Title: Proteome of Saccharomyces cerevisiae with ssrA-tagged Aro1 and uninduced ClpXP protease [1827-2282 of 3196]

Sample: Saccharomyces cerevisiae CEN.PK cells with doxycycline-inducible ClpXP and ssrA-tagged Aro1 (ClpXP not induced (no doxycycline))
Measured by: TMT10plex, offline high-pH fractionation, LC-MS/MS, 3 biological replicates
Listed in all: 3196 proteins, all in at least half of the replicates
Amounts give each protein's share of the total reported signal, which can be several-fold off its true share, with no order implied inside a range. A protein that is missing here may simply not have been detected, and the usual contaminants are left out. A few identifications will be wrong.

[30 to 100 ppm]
ADA2 SAGA complex subunit ADA2
AEP3 ATPase expression protein 3
AGP2 General amino acid permease AGP2
AIM17 Probable oxidoreductase AIM17
AIM23 Altered inheritance of mitochondria protein 23, mitochondrial
AIM34 Altered inheritance of mitochondria protein 34, mitochondrial
AIM36 Altered inheritance of mitochondria protein 36, mitochondrial
AIM39 Altered inheritance of mitochondria protein 39, mitochondrial
AIM45 Probable electron transfer flavoprotein subunit alpha, mitochondrial
AIM9 Altered inheritance of mitochondria protein 9, mitochondrial
ALG1 Chitobiosyldiphosphodolichol beta-mannosyltransferase
ALG14 UDP-N-acetylglucosamine transferase subunit ALG14
ALG2 Alpha-1,3/1,6-mannosyltransferase ALG2
ALG6 Dolichyl pyrophosphate Man9GlcNAc2 alpha-1,3-glucosyltransferase
ALY2 Arrestin-related trafficking adapter 3
ANP1 Mannan polymerase II complex ANP1 subunit
AOS1 DNA damage tolerance protein RHC31
APD1 Actin patches distal protein 1
APL1 AP-2 complex subunit beta
APS1 AP-1 complex subunit sigma-1
ARA1 D-arabinose dehydrogenase [NAD(P)+] heavy chain
ARA2 D-arabinose 1-dehydrogenase
ARC18 Actin-related protein 2/3 complex subunit 3
ARL3 ADP-ribosylation factor-like protein 3
ASI1 ERAD-associated E3 ubiquitin-protein ligase ASI1
ASK10 Activator of SKN7 protein 10
ASP1 L-asparaginase 1
ATE1 Arginyl-tRNA--protein transferase 1
ATG20 Autophagy-related protein 20
ATG44 Mitofissin
ATP11 Protein ATP11, mitochondrial
AVL9 Late secretory pathway protein AVL9
AVT1 Vacuolar amino acid transporter 1
AVT3 Vacuolar amino acid transporter 3
AVT5 Vacuolar amino acid transporter 5
AVT6 Vacuolar amino acid transporter 6
AXL1 Putative protease AXL1
BCH1 Protein BCH1
BEM4 GTPase-GDP dissociation stimulator BEM4
BET2 Geranylgeranyl transferase type-2 subunit beta
BNI5 Bud neck protein 5
BOS1 Protein transport protein BOS1
BPH1 Beige protein homolog 1
BRL1 Nucleus export protein BRL1
BRO1 Vacuolar-sorting protein BRO1
BSC6 Bypass of stop codon protein 6
BUD16 Putative pyridoxal kinase BUD16
BUD32 EKC/KEOPS complex subunit BUD32
BUL1 Ubiquitin ligase-binding protein BUL1
CAF130 Protein CAF130
CAF20 Cap-associated protein CAF20
CCC1 Protein CCC1
CCC2 Copper-transporting ATPase
CCM1 Mitochondrial 15S rRNA processing factor CCM1
CDC14 Tyrosine-protein phosphatase CDC14
CDC16 Anaphase-promoting complex subunit CDC16
CDC21 Thymidylate synthase
CDC43 Geranylgeranyl transferase type-1 subunit beta
CDC9 DNA ligase 1
CEP3 Centromere DNA-binding protein complex CBF3 subunit B
CHS2 Chitin synthase 2
CIN4 GTP-binding protein CIN4
CIN8 Kinesin-like protein CIN8
CIR1 Probable electron transfer flavoprotein subunit beta
CIR2 Probable electron transfer flavoprotein-ubiquinone oxidoreductase, mitochondrial
CIT2 Citrate synthase, peroxisomal
CLA4 Serine/threonine-protein kinase CLA4
CMC2 COX assembly mitochondrial protein 2
CNM67 Chaotic nuclear migration protein 67
COA1 Cytochrome c oxidase assembly factor 1
COF1 Cofilin
COG5 Conserved oligomeric Golgi complex subunit 5
COQ11 MIOREX complex component 2
COR1 Cytochrome b-c1 complex subunit 1, mitochondrial
COX11 Cytochrome c oxidase assembly protein COX11, mitochondrial
COX5A Cytochrome c oxidase subunit 5A, mitochondrial
COX6 Cytochrome c oxidase subunit 6, mitochondrial
CRM2 Homeostatic regulator of DAG
CRZ1 Transcriptional regulator CRZ1
CSF1 Protein CSF1
CSG2 Mannosyl phosphorylinositol ceramide synthase regulatory protein CSG2
CTI6 Histone deacetylase complex subunit CTI6
CUL3 Cullin-3
CWC22 Pre-mRNA-splicing factor CWC22
CWH41 Mannosyl-oligosaccharide glucosidase
CYC8 General transcriptional corepressor CYC8
DAL2 Allantoicase
DAL5 Allantoate permease
DBF20 Serine/threonine-protein kinase DBF20
DBP8 ATP-dependent RNA helicase DBP8
DDP1 Diphosphoinositol polyphosphate phosphohydrolase DDP1
DNF3 Probable phospholipid-transporting ATPase DNF3
DPP1 Diacylglycerol pyrophosphate phosphatase 1
DSD1 D-serine dehydratase
DYS1 Deoxyhypusine synthase
ECM25 Protein ECM25
ECM3 Protein ECM3
ECT1 Ethanolamine-phosphate cytidylyltransferase
EDE1 EH domain-containing and endocytosis protein 1
EMC10 Endoplasmic reticulum membrane protein complex subunit 10
EMC5 ER membrane protein complex subunit 5
ENT2 Epsin-2
EOS1 N-glycosylation protein EOS1
EPL1 Enhancer of polycomb-like protein 1
ERG29 Ergosterol biosynthesis protein 29
ERP2 Protein ERP2
ESC1 Silent chromatin protein ESC1
ESF2 Pre-rRNA-processing protein ESF2
ETT1 Enhancer of translation termination 1
EXO84 Exocyst complex component EXO84
EXP1 ER export of PMA1 protein 1
FAL1 ATP-dependent RNA helicase FAL1
FAU1 5-formyltetrahydrofolate cyclo-ligase
FKH1 Fork head protein homolog 1
FMP30 N-acyl-phosphatidylethanolamine-hydrolyzing phospholipase D, mitochondrial
FMP41 Oxaloacetate tautomerase FMP41, mitochondrial
FOB1 DNA replication fork-blocking protein FOB1
FYV4 Small ribosomal subunit protein mS41
FYV6 Protein FYV6
FYV7 rRNA-processing protein FYV7
GCD1 Translation initiation factor eIF2B subunit gamma
GEM1 Mitochondrial Rho GTPase 1
GIP3 GLC7-interacting protein 3
GLE1 mRNA export factor GLE1
GLK1 Glucokinase-1
GLO1 Glyoxalase I
GOS1 Golgi SNAP receptor complex member 1
GPB1 Guanine nucleotide-binding protein subunit beta 1
GPD2 Glycerol-3-phosphate dehydrogenase [NAD(+)] 2, mitochondrial
GPI10 GPI mannosyltransferase 3
GPI12 N-acetylglucosaminyl-phosphatidylinositol de-N-acetylase
GPI13 GPI ethanolamine phosphate transferase 3
GPI14 GPI mannosyltransferase 1
GRX7 Monothiol glutaredoxin-7
GSC2 1,3-beta-glucan synthase component GSC2
GYL1 Probable GTPase-activating protein GYL1
HAP1 Heme-responsive zinc finger transcription factor HAP1
HBN1 Putative nitroreductase HBN1
HDA1 Histone deacetylase HDA1
HEM4 Uroporphyrinogen-III synthase
HER2 Glutamyl-tRNA(Gln) amidotransferase subunit A, mitochondrial
HFA1 Acetyl-CoA carboxylase, mitochondrial
HIS2 Histidinol-phosphatase
HIS3 Imidazoleglycerol-phosphate dehydratase
HMT1 Protein arginine N-methyltransferase 1
HMX1 Heme-binding protein HMX1
HOC1 Putative glycosyltransferase HOC1
HPT1 Hypoxanthine-guanine phosphoribosyltransferase
HRB1 Serine/arginine (SR)-type shuttling mRNA binding protein HRB1
HRK1 Serine/threonine-protein kinase HRK1
HSH155 U2 snRNP component HSH155
HSL1 Probable serine/threonine-protein kinase HSL1
HSP30 30 kDa heat shock protein
HSV2 SVP1-like protein 2
HYM1 Protein HYM1
ICE2 Protein ICE2
IES2 Ino eighty subunit 2
IES6 Chromatin-remodeling complex subunit IES6
IFM1 Translation initiation factor IF-2, mitochondrial
IMA1 Oligo-1,6-glucosidase IMA1
IOC3 ISWI one complex protein 3
IRA2 Inhibitory regulator protein IRA2
ISA1 Iron-sulfur assembly protein 1
IST1 Vacuolar protein sorting-associated protein IST1
ISY1 Pre-mRNA-splicing factor ISY1
ITC1 Imitation switch two complex protein 1
JEM1 DnaJ-like chaperone JEM1
JJJ3 Diphthamide biosynthesis protein 4
KAE1 tRNA N6-adenosine threonylcarbamoyltransferase
KAP114 Importin subunit beta-5
KIC1 Serine/threonine-protein kinase KIC1
KIN4 Serine/threonine-protein kinase KIN4
KTR6 Mannosyltransferase KTR6
LAA2 Clathrin adapter accessory protein LAA2
LAG2 Cullin-associated NEDD8-dissociated protein 1 homolog
LAM5 Membrane-anchored lipid-binding protein LAM5
LAS1 Protein LAS1
LAS17 Proline-rich protein LAS17
LCB3 Dihydrosphingosine 1-phosphate phosphatase LCB3
LEO1 RNA polymerase-associated protein LEO1
LPL1 Lipid droplet phospholipase 1
LRO1 Phospholipid:diacylglycerol acyltransferase
LRS4 Monopolin complex subunit LRS4
LSC2 Succinate--CoA ligase [ADP-forming] subunit beta, mitochondrial
LSM1 LSM1-LSM7 complex subunit LSM1
LSM2 LSM complex subunit LSM2
LTO1 Protein LTO1
MAD1 Spindle assembly checkpoint component MAD1
MAM3 Protein MAM3
MAS2 Mitochondrial-processing peptidase subunit alpha
MBP1 Transcription factor MBP1
MCM4 DNA replication licensing factor MCM4
MDR1 GTPase-activating protein GYP2
MEF1 Elongation factor G, mitochondrial
MET2 Homoserine O-acetyltransferase
MGA2 Protein MGA2
MGR3 Mitochondrial inner membrane i-AAA protease supercomplex subunit MGR3
MIC19 MICOS complex subunit MIC19
MID2 Cell wall integrity sensor MID2
MIP1 DNA polymerase gamma
MIX23 Mitochondrial intermembrane space cysteine motif-containing protein MIX23
MNN4 Mannosyltransferase regulator 4
MNT3 Alpha-1,3-mannosyltransferase MNT3
MPS2 Monopolar spindle protein 2
MRH1 Protein MRH1
MRM1 rRNA methyltransferase 1, mitochondrial
MRP13 Small ribosomal subunit protein mS27
MRP2 Small ribosomal subunit protein uS14m
MRPL17 Large ribosomal subunit protein mL46
MRPL23 Large ribosomal subunit protein uL13m
MRPL3 Large ribosomal subunit protein mL44
MRPS28 Small ribosomal subunit protein uS15m
MRPS9 Small ribosomal subunit protein uS9m
MRS6 Rab proteins geranylgeranyltransferase component A
MRX12 MIOREX complex component 12
MSD1 Aspartate--tRNA ligase, mitochondrial
MSL5 Branchpoint-bridging protein
MSS4 Phosphatidylinositol 4-phosphate 5-kinase MSS4
MSS51 Protein MSS51, mitochondrial
MTR10 mRNA transport regulator MTR10
MUD1 U1 small nuclear ribonucleoprotein A
MZM1 Mitochondrial zinc maintenance protein 1, mitochondrial
NAF1 H/ACA ribonucleoprotein complex non-core subunit NAF1
NAM2 Leucine--tRNA ligase, mitochondrial
NAP1 Nucleosome assembly protein
NAR1 Cytosolic Fe-S cluster assembly factor NAR1
NAS6 Probable 26S proteasome regulatory subunit p28
NAT3 N-terminal acetyltransferase B complex catalytic subunit NAT3
NDC80 Kinetochore protein NDC80
NHA1 Na(+)/H(+) antiporter
NNR2 ATP-dependent (S)-NAD(P)H-hydrate dehydratase
NOC4 Nucleolar complex protein 4
NOP6 Nucleolar protein 6
NST1 Stress response protein NST1
NUC1 Mitochondrial nuclease
NUP116 Nucleoporin NUP116/NSP116
NUP53 Nucleoporin NUP53
NUP60 Nucleoporin NUP60
NYV1 Vacuolar v-SNARE NYV1
OPI1 Transcriptional repressor OPI1
OSH6 Oxysterol-binding protein homolog 6
OSM1 Fumarate reductase 2
OTU1 Ubiquitin thioesterase OTU1
PAH1 Phosphatidic acid phosphohydrolase 1
PBP4 Protein PBP4
PDE2 3',5'-cyclic-nucleotide phosphodiesterase 2
PDP3 NuA3 HAT complex component PDP3
PDR12 ATP-dependent permease PDR12
PEP4 Saccharopepsin
PEP8 Carboxypeptidase Y-deficient protein 8
PET8 Putative mitochondrial carrier protein PET8
PEX1 Peroxisomal ATPase PEX1
PEX12 Peroxisome assembly protein 12
PEX13 Peroxisomal membrane protein PEX13
PEX29 Peroxisomal membrane protein PEX29
PFK26 6-phosphofructo-2-kinase 1
PHO4 Phosphate system positive regulatory protein PHO4
PHO81 Phosphate system positive regulatory protein PHO81
PHO85 Cyclin-dependent protein kinase PHO85
PHO87 Inorganic phosphate transporter PHO87
PHS1 Very-long-chain (3R)-3-hydroxyacyl-CoA dehydratase PHS1
PIK1 Phosphatidylinositol 4-kinase PIK1
PIN2 [PSI+] induction protein 2
PKH1 Serine/threonine-protein kinase PKH1
PKH3 Serine/threonine-protein kinase PKH3
PLP1 Phosducin-like protein 1
PNP1 Purine nucleoside phosphorylase
PNS1 Protein PNS1
POA1 ADP-ribose 1''-phosphate phosphatase
POL12 DNA polymerase alpha subunit B
POP1 Ribonucleases P/MRP protein subunit POP1
POP4 RNases MRP/P 32.9 kDa subunit
POR1 Non-selective voltage-gated ion channel 1
PPM2 tRNA wybutosine-synthesizing protein 4
PRE1 Proteasome subunit beta type-4
PRK1 Actin-regulating kinase PRK1
PRP16 Pre-mRNA-splicing factor ATP-dependent RNA helicase PRP16
PRS5 Ribose-phosphate pyrophosphokinase 5
PSD2 Phosphatidylserine decarboxylase proenzyme 2
PSE1 Importin subunit beta-3
PSY2 Serine/threonine-protein phosphatase 4 regulatory subunit 3
PTP3 Tyrosine-protein phosphatase 3
PUB1 Nuclear and cytoplasmic polyadenylated RNA-binding protein PUB1
PUN1 Protein PUN1
RAD14 DNA repair protein RAD14
RAD59 DNA repair protein RAD59
RAX2 Bud site selection protein RAX2
RBD2 Rhomboid-type serine protease 2
RBL2 Tubulin-specific chaperone A
RBS1 RNA-binding suppressor of PAS kinase protein 1
RCY1 Recyclin-1
RDL2 Thiosulfate sulfurtransferase RDL2, mitochondrial
RER2 Dehydrodolichyl diphosphate synthase complex subunit RER2
RET3 Coatomer subunit zeta
RFC1 Replication factor C subunit 1
RFX1 RFX-like DNA-binding protein RFX1
RGI1 Respiratory growth induced protein 1
RHB1 GTP-binding protein RHB1
RHO2 GTP-binding protein RHO2
RHO3 GTP-binding protein RHO3
RIB2 Bifunctional protein RIB2
RIF1 Telomere length regulator protein RIF1
RIO1 Serine/threonine-protein kinase RIO1
RIP1 Cytochrome b-c1 complex subunit Rieske, mitochondrial
RLF2 Chromatin assembly factor 1 subunit A
RNY1 Ribonuclease T2-like
ROM2 RHO1 GDP-GTP exchange protein 2
ROT2 Glucosidase 2 subunit alpha
RPC17 DNA-directed RNA polymerase III subunit RPC9
RPC25 DNA-directed RNA polymerase III subunit RPC8
RPN10 26S proteasome regulatory subunit RPN10
RPN11 Ubiquitin carboxyl-terminal hydrolase RPN11
RPS30A Small ribosomal subunit protein eS30A
RQT4 RQC trigger complex subunit RQT4
RSC6 Chromatin structure-remodeling complex protein RSC6
RSE1 Pre-mRNA-splicing factor RSE1
RSM22 Ribosome assembly protein RSM22, mitochondrial
RTT103 Regulator of Ty1 transposition protein 103
RVS167 Reduced viability upon starvation protein 167
SAK1 SNF1-activating kinase 1
SAL1 Truncated non-functional calcium-binding mitochondrial carrier SAL1-1
SAP30 Transcriptional regulatory protein SAP30
SBA1 Co-chaperone protein SBA1
SCD6 Protein SCD6
SCS22 Vesicle-associated membrane protein-associated protein SCS22
SCY1 Protein kinase-like protein SCY1
SEC13 Protein transport protein SEC13
SEC28 Coatomer subunit epsilon
SED5 Integral membrane protein SED5
SEG1 Eisosome protein SEG1
SEH1 Nucleoporin SEH1
SET5 Histone-lysine N-methyltransferase SET5
SFI1 Protein SFI1
SHE3 SWI5-dependent HO expression protein 3
SHP1 UBX domain-containing protein 1
SHR3 Secretory component protein SHR3
SHY1 Cytochrome oxidase assembly protein SHY1
SIP5 Protein SIP5
SIR3 Regulatory protein SIR3
SIT4 Serine/threonine-protein phosphatase PP1-1
SKG3 Protein SKG3
SKT5 Chitin synthase regulator SKT5
SLG1 Protein SLG1
SLH1 RQC trigger complex helicase SLH1
SLT2 Mitogen-activated protein kinase SLT2/MPK1
SLU7 Pre-mRNA-splicing factor SLU7
SMT3 Ubiquitin-like protein SMT3
SMY2 Protein SMY2
SNP1 U1 small nuclear ribonucleoprotein 70 kDa homolog
SNU23 23 kDa U4/U6.U5 small nuclear ribonucleoprotein component
SOK1 Protein SOK1
SOK2 Protein SOK2
SPC42 Spindle pole body component SPC42
SPC98 Spindle pole body component SPC98
SPE1 Ornithine decarboxylase
SPE2 S-adenosylmethionine decarboxylase proenzyme
SPE4 Spermine synthase SPE4
SPS19 Peroxisomal 2,4-dienoyl-CoA reductase SPS19 [(3E)-enoyl-CoA-producing]
SRB8 Mediator of RNA polymerase II transcription subunit 12
SRP21 Signal recognition particle subunit SRP21
SRS2 ATP-dependent DNA helicase SRS2
SSK2 MAP kinase kinase kinase SSK2
STB5 Protein STB5
STE12 Protein STE12
STE2 Pheromone alpha factor receptor
STE20 Serine/threonine-protein kinase STE20
STU2 Protein STU2
SUA5 Threonylcarbamoyl-AMP synthase
SUB1 RNA polymerase II transcriptional coactivator SUB1
SWA2 Auxilin-like clathrin uncoating factor SWA2
SWC4 SWR1-complex protein 4
SWP1 Dolichyl-diphosphooligosaccharide--protein glycosyltransferase subunit SWP1
SWP82 SWI/SNF global transcription activator complex subunit SWP82
SWS2 Small ribosomal subunit protein uS13m
SYO1 Synchronized import protein 1
TAF5 SAGA complex/transcription factor TFIID complex subunit TAF5
TAH11 Cell division cycle protein CDT1
TAH18 NADPH-dependent diflavin oxidoreductase 1
TDA3 Putative oxidoreductase TDA3
TEA1 TY1 enhancer activator
TED1 Protein TED1
TEX1 Protein TEX1
TFB1 General transcription and DNA repair factor IIH subunit TFB1
TFB4 General transcription and DNA repair factor IIH subunit TFB4
TGL3 Triacylglycerol lipase 3
THI20 Hydroxymethylpyrimidine/phosphomethylpyrimidine kinase THI20
TIM17 Mitochondrial import inner membrane translocase subunit TIM17
TIP20 Protein transport protein TIP20
TMA22 Translation machinery-associated protein 22
TMT1 Trans-aconitate 3-methyltransferase
TOA2 Transcription initiation factor IIA subunit 2
TOR2 Serine/threonine-protein kinase TOR2
TPK3 cAMP-dependent protein kinase type 3
TPO1 Polyamine transporter 1
TRM13 tRNA:m(4)X modification enzyme TRM13
TRP4 Anthranilate phosphoribosyltransferase
TSC10 3-ketodihydrosphingosine reductase TSC10
TSR4 20S rRNA accumulation protein 4
TVP18 Golgi apparatus membrane protein TVP18
TWF1 Twinfilin-1
TYR1 Prephenate dehydrogenase [NADP(+)]
UBP10 Ubiquitin carboxyl-terminal hydrolase 10
UFE1 Syntaxin UFE1
UFO1 Ubiquitin ligase complex F-box protein UFO1
UPF3 Nonsense-mediated mRNA decay protein 3
URA10 Orotate phosphoribosyltransferase 2
URK1 Uridine kinase
VAM3 Syntaxin VAM3
VHC1 Vacuolar cation-chloride cotransporter 1
VID28 GID complex subunit 5
VID30 GID complex subunit 1
VMA16 V-type proton ATPase subunit c''
VPS20 Vacuolar protein sorting-associated protein 20
VPS21 Vacuolar protein sorting-associated protein 21
VPS29 Vacuolar protein sorting-associated protein 29
VPS3 Vacuolar protein sorting-associated protein 3
VPS45 Vacuolar protein sorting-associated protein 45
VPS8 Vacuolar protein sorting-associated protein 8
VTC3 Vacuolar transporter chaperone 3 complex subunit 3
WAR1 Weak acid resistance protein 1
WHI2 Growth regulation protein
YAP1801 Clathrin coat assembly protein AP180A
YAT2 Carnitine O-acetyltransferase YAT2
YBR137W UPF0303 protein YBR137W
YCK1 Casein kinase I homolog 1
YDL124W NADPH-dependent alpha-keto amide reductase
YDR115W Large ribosomal subunit protein bL34m
YDR131C F-box protein YDR131C
YDR381C-A Uncharacterized mitochondrial outer membrane protein YDR381C-A
YET3 Endoplasmic reticulum transmembrane protein 3
YFH7 ATP-dependent kinase YFH7
YGL114W Putative oligopeptide transporter YGL114W
YGR283C Putative methyltransferase YGR283C
YHR045W Putative uncharacterized protein YHR045W
YHR202W Uncharacterized protein YHR202W
YIM1 Protein YIM1
YIP4 Protein YIP4
YJL133C-A Uncharacterized protein YJL133C-A
YJL213W Uncharacterized protein YJL213W
YJR124C Uncharacterized membrane protein YJR124C
YKL063C Uncharacterized protein YKL063C
YKL069W Free methionine-R-sulfoxide reductase
YKR070W Mitochondrial hydrolase YKR070W
YKR078W Uncharacterized protein YKR078W
YLR001C FAS1 domain-containing protein YLR001C
YMD8 Putative nucleotide-sugar transporter YMD8
YME1 Mitochondrial inner membrane i-AAA protease supercomplex subunit YME1
YML020W Uncharacterized protein YML020W
YMR074C Uncharacterized protein YMR074C
YMR209C Uncharacterized protein YMR209C
YNR048W Phospholipid-transporting ATPase accessory subunit CRF1
YPL245W Uncharacterized protein YPL245W
YPR089W Dilute domain-containing protein YPR089W
YPR1 Aldehyde reductase YPR1
YVC1 Calcium channel YVC1
YVH1 Tyrosine-protein phosphatase YVH1